**LEA-1, Late-embryogenesis abundant protein 1 in Glycine max [C6TLT7]**

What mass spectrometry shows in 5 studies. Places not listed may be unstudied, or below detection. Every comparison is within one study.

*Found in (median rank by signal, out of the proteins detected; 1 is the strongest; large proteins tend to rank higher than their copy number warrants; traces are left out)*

* root	rank 130 of 5500 (1 study)
* leaf	rank 420 of 4500 (2 studies, 390 to 460)
* seed	rank 860 of 3500 (1 study)
* alternative protein food	rank 2000 of 4300 (1 study)